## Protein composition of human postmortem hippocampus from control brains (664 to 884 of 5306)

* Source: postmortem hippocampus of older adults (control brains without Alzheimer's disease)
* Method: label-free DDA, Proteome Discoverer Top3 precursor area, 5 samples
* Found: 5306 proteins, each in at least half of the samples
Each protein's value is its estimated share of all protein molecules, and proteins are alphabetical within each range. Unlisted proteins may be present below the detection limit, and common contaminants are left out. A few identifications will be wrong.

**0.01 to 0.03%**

| gene | protein name |
| --- | --- |
| AAK1 | AP2-associated protein kinase 1 |
| ABR | Active breakpoint cluster region-related protein |
| ACOT9 | Acyl-coenzyme A thioesterase 9, mitochondrial |
| ACTN2 | Alpha-actinin-2 |
| ACTR1A | Alpha-centractin |
| ACYP1 | Acylphosphatase-1 |
| AGAP2 | Arf-GAP with GTPase, ANK repeat and PH domain-containing protein 2 |
| AHNAK | Neuroblast differentiation-associated protein AHNAK |
| AKR1C3 | Aldo-keto reductase family 1 member C3 |
| ANXA11 | Annexin A11 |
| AP3D1 | AP-3 complex subunit delta-1 |
| APP | Amyloid-beta precursor protein |
| ARFGAP1 | ADP-ribosylation factor GTPase-activating protein 1 |
| ARFGEF3 | Brefeldin A-inhibited guanine nucleotide-exchange protein 3 |
| ARHGEF12 | Rho guanine nucleotide exchange factor 12 |
| ARL6IP5 | PRA1 family protein 3 |
| ARL8B | ADP-ribosylation factor-like protein 8B |
| ATIC | Bifunctional purine biosynthesis protein ATIC |
| ATP2B3 | Plasma membrane calcium-transporting ATPase 3 |
| ATP5PB | ATP synthase peripheral stalk subunit b, mitochondrial |
| BIN1 | Myc box-dependent-interacting protein 1 |
| BSG | Basigin |
| C1orf198 | Uncharacterized protein C1orf198 |
| CA1 | Carbonic anhydrase 1 |
| CAMK1D | Calcium/calmodulin-dependent protein kinase type 1D |
| CAP1 | Adenylyl cyclase-associated protein 1 |
| CAPNS1 | Calpain small subunit 1 |
| CAPZA1 | F-actin-capping protein subunit alpha-1 |
| CARMIL2 | Capping protein, Arp2/3 and myosin-I linker protein 2 |
| CASK | Peripheral plasma membrane protein CASK |
| CD44 | CD44 antigen |
| CDC42BPB | Serine/threonine-protein kinase MRCK beta |
| CDK5 | Cyclin-dependent kinase 5 |
| CEP170 | Centrosomal protein of 170 kDa |
| CLIP1 | CAP-Gly domain-containing linker protein 1 |
| COL6A1 | Collagen alpha-1(VI) chain |
| COPA | Coatomer subunit alpha |
| COPS4 | COP9 signalosome complex subunit 4 |
| CORO1B | Coronin-1B |
| CRAT | Carnitine O-acetyltransferase |
| CRIP2 | Cysteine-rich protein 2 |
| CRYZ | Quinone oxidoreductase |
| CSDE1 | Cold shock domain-containing protein E1 |
| CUL4B | Cullin-4B |
| CYFIP1 | Cytoplasmic FMR1-interacting protein 1 |
| CYRIB | CYFIP-related Rac1 interactor B |
| DIRAS2 | GTP-binding protein Di-Ras2 |
| DKK3 | Dickkopf-related protein 3 |
| DNAJB1 | DnaJ homolog subfamily B member 1 |
| DNAJC7 | DnaJ homolog subfamily C member 7 |
| DOCK10 | Dedicator of cytokinesis protein 10 |
| DOCK4 | Dedicator of cytokinesis protein 4 |
| DTD1 | D-aminoacyl-tRNA deacylase 1 |
| ECH1 | Delta(3,5)-Delta(2,4)-dienoyl-CoA isomerase, mitochondrial |
| ECHS1 | Enoyl-CoA hydratase, mitochondrial |
| EEF1A1 | Elongation factor 1-alpha 1 |
| EIF5B | Eukaryotic translation initiation factor 5B |
| EPHA4 | Ephrin type-A receptor 4 |
| EPN1 | Epsin-1 |
| EPS15L1 | Epidermal growth factor receptor substrate 15-like 1 |
| ERC2 | ERC protein 2 |
| ERMN | Ermin |
| ESYT1 | Extended synaptotagmin-1 |
| ETFDH | Electron transfer flavoprotein-ubiquinone oxidoreductase, mitochondrial |
| EXOC8 | Exocyst complex component 8 |
| FAAH | Fatty-acid amide hydrolase 1 |
| FABP5 | Fatty acid-binding protein 5 |
| FARP1 | FERM, ARHGEF and pleckstrin domain-containing protein 1 |
| FBXO2 | F-box only protein 2 |
| FLII | Protein flightless-1 homolog |
| G6PD | Glucose-6-phosphate 1-dehydrogenase |
| GAD2 | Glutamate decarboxylase 2 |
| GAK | Cyclin-G-associated kinase |
| GLO1 | Lactoylglutathione lyase |
| GNAZ | Guanine nucleotide-binding protein G(z) subunit alpha |
| GOPC | Golgi-associated PDZ and coiled-coil motif-containing protein |
| GPHN | Gephyrin |
| GPRIN1 | G protein-regulated inducer of neurite outgrowth 1 |
| GRHPR | Glyoxylate reductase/hydroxypyruvate reductase |
| GRIA1 | Glutamate receptor 1 |
| GRM5 | Metabotropic glutamate receptor 5 |
| GSK3B | Glycogen synthase kinase-3 beta |
| GSTM2 | Glutathione S-transferase Mu 2 |
| H3-3A | Histone H3.3 |
| HAPLN4 | Hyaluronan and proteoglycan link protein 4 |
| HNRNPUL2 | Heterogeneous nuclear ribonucleoprotein U-like protein 2 |
| HP | Haptoglobin |
| HSD17B10 | 3-hydroxyacyl-CoA dehydrogenase type-2 |
| IARS2 | Isoleucine--tRNA ligase, mitochondrial |
| IQGAP1 | Ras GTPase-activating-like protein IQGAP1 |
| IRGQ | Immunity-related GTPase family Q protein |
| ITSN1 | Intersectin-1 |
| KCNQ2 | Potassium voltage-gated channel subfamily KQT member 2 |
| KIF5C | Kinesin heavy chain isoform 5C |
| KRAS | GTPase KRas |
| LIMCH1 | LIM and calponin homology domains-containing protein 1 |
| LYNX1 | Ly-6/neurotoxin-like protein 1 |
| MACF1 | Microtubule-actin cross-linking factor 1, isoforms 1/2/3/4/5 |
| MAOA | Amine oxidase [flavin-containing] A |
| MAP6D1 | MAP6 domain-containing protein 1 |
| MAP7 | Ensconsin |
| MAT2A | S-adenosylmethionine synthase isoform type-2 |
| MBLAC2 | Acyl-coenzyme A thioesterase MBLAC2 |
| ME1 | NADP-dependent malic enzyme |
| MFN2 | Mitofusin-2 |
| MLC1 | Membrane protein MLC1 |
| MMS19 | MMS19 nucleotide excision repair protein homolog |
| MOBP | Myelin-associated oligodendrocyte basic protein |
| MROH1 | Maestro heat-like repeat-containing protein family member 1 |
| MTX3 | Metaxin-3 |
| MYADM | Myeloid-associated differentiation marker |
| MYO1D | Unconventional myosin-Id |
| NAPA | Alpha-soluble NSF attachment protein |
| NAPG | Gamma-soluble NSF attachment protein |
| NAXD | ATP-dependent (S)-NAD(P)H-hydrate dehydratase |
| NBEA | Neurobeachin |
| NCKIPSD | NCK-interacting protein with SH3 domain |
| NDUFA6 | NADH dehydrogenase [ubiquinone] 1 alpha subcomplex subunit 6 |
| NDUFB9 | NADH dehydrogenase [ubiquinone] 1 beta subcomplex subunit 9 |
| NDUFS6 | NADH dehydrogenase [ubiquinone] iron-sulfur protein 6, mitochondrial |
| NDUFS7 | NADH dehydrogenase [ubiquinone] iron-sulfur protein 7, mitochondrial |
| NDUFS8 | NADH dehydrogenase [ubiquinone] iron-sulfur protein 8, mitochondrial |
| NONO | Non-POU domain-containing octamer-binding protein |
| NPTXR | Neuronal pentraxin receptor |
| NUDT3 | Diphosphoinositol polyphosphate phosphohydrolase 1 |
| NUMBL | Numb-like protein |
| OGT | UDP-N-acetylglucosamine--peptide N-acetylglucosaminyltransferase 110 kDa subunit |
| P4HB | Protein disulfide-isomerase |
| PABPC4 | Polyadenylate-binding protein 4 |
| PACS1 | Phosphofurin acidic cluster sorting protein 1 |
| PADI2 | Protein-arginine deiminase type-2 |
| PAFAH1B1 | Platelet-activating factor acetylhydrolase IB subunit beta |
| PAICS | Bifunctional phosphoribosylaminoimidazole carboxylase/phosphoribosylaminoimidazole succinocarboxamide synthetase |
| PDHX | Pyruvate dehydrogenase protein X component, mitochondrial |
| PEA15 | Astrocytic phosphoprotein PEA-15 |
| PEPD | Xaa-Pro dipeptidase |
| PGLS | 6-phosphogluconolactonase |
| PGRMC1 | Membrane-associated progesterone receptor component 1 |
| PHACTR1 | Phosphatase and actin regulator 1 |
| PHPT1 | 14 kDa phosphohistidine phosphatase |
| PIP4K2C | Phosphatidylinositol 5-phosphate 4-kinase type-2 gamma |
| PLCG1 | 1-phosphatidylinositol 4,5-bisphosphate phosphodiesterase gamma-1 |
| PLXNA1 | Plexin-A1 |
| POLR2B | DNA-directed RNA polymerase II subunit RPB2 |
| PPP1R12A | Protein phosphatase 1 regulatory subunit 12A |
| PPP1R9B | Neurabin-2 |
| PPP2R5D | Serine/threonine-protein phosphatase 2A 56 kDa regulatory subunit delta isoform |
| PPP5C | Serine/threonine-protein phosphatase 5 |
| PRDX1 | Peroxiredoxin-1 |
| PRKACB | cAMP-dependent protein kinase catalytic subunit beta |
| PRKAR1A | cAMP-dependent protein kinase type I-alpha regulatory subunit |
| PRKCSH | Glucosidase 2 subunit beta |
| PSD3 | PH and SEC7 domain-containing protein 3 |
| PSMA1 | Proteasome subunit alpha type-1 |
| PSMC2 | 26S proteasome regulatory subunit 7 |
| PSMC5 | 26S proteasome regulatory subunit 8 |
| PSMD12 | 26S proteasome non-ATPase regulatory subunit 12 |
| PSMD2 | 26S proteasome non-ATPase regulatory subunit 2 |
| PSMD3 | 26S proteasome non-ATPase regulatory subunit 3 |
| PSMD6 | 26S proteasome non-ATPase regulatory subunit 6 |
| RAB24 | Ras-related protein Rab-24 |
| RAB8B | Ras-related protein Rab-8B |
| RAD23B | UV excision repair protein RAD23 homolog B |
| RANBP1 | Ran-specific GTPase-activating protein |
| RANBP6 | Ran-binding protein 6 |
| RAPGEF2 | Rap guanine nucleotide exchange factor 2 |
| RBP4 | Retinol-binding protein 4 |
| RCN2 | Reticulocalbin-2 |
| RHOA | Transforming protein RhoA |
| RHOG | Rho-related GTP-binding protein RhoG |
| RPL11 | Large ribosomal subunit protein uL5 |
| RPL13 | Large ribosomal subunit protein eL13 |
| RPL15 | Large ribosomal subunit protein eL15 |
| RPL18A | Large ribosomal subunit protein eL20 |
| RPL19 | Large ribosomal subunit protein eL19 |
| RPL28 | Large ribosomal subunit protein eL28 |
| RPL35 | Large ribosomal subunit protein uL29 |
| RPL35A | Large ribosomal subunit protein eL33 |
| RPS15A | Small ribosomal subunit protein uS8 |
| RPS16 | Small ribosomal subunit protein uS9 |
| RPS20 | Small ribosomal subunit protein uS10 |
| RPS28 | Small ribosomal subunit protein eS28 |
| RPS3A | Small ribosomal subunit protein eS1 |
| SCAMP1 | Secretory carrier-associated membrane protein 1 |
| SEC22B | Vesicle-trafficking protein SEC22b |
| SEC23IP | SEC23-interacting protein |
| SEPTIN11 | Septin-11 |
| SEPTIN8 | Septin-8 |
| SGIP1 | SH3-containing GRB2-like protein 3-interacting protein 1 |
| SLC30A3 | Probable proton-coupled zinc antiporter SLC30A3 |
| SNTA1 | Alpha-1-syntrophin |
| SNX3 | Sorting nexin-3 |
| SPTA1 | Spectrin alpha chain, erythrocytic 1 |
| SPTB | Spectrin beta chain, erythrocytic |
| SRGAP3 | SLIT-ROBO Rho GTPase-activating protein 3 |
| STOM | Stomatin |
| SV2B | Synaptic vesicle glycoprotein 2B |
| SYNPO | Synaptopodin |
| SYT1 | Synaptotagmin-1 |
| TALDO1 | Transaldolase |
| TBC1D10B | TBC1 domain family member 10B |
| TBC1D24 | TBC1 domain family member 24 |
| TIAM2 | Rho guanine nucleotide exchange factor TIAM2 |
| TJP1 | Tight junction protein 1 |
| TMEM163 | Transmembrane protein 163 |
| TOMM70 | Mitochondrial import receptor subunit TOM70 |
| TPM4 | Tropomyosin alpha-4 chain |
| TTYH1 | Protein tweety homolog 1 |
| TUBB2B | Tubulin beta-2B chain |
| UBE2L3 | Ubiquitin-conjugating enzyme E2 L3 |
| UBE2O | (E3-independent) E2 ubiquitin-conjugating enzyme |
| UBR4 | E3 ubiquitin-protein ligase UBR4 |
| UGP2 | UTP--glucose-1-phosphate uridylyltransferase |
| UQCRB | Cytochrome b-c1 complex subunit 7 |
| VPS26A | Vacuolar protein sorting-associated protein 26A |
| VPS26B | Vacuolar protein sorting-associated protein 26B |
| VPS45 | Vacuolar protein sorting-associated protein 45 |
| VPS51 | Vacuolar protein sorting-associated protein 51 homolog |
| WDR37 | WD repeat-containing protein 37 |
| WDR47 | WD repeat-containing protein 47 |
| XPO7 | Exportin-7 |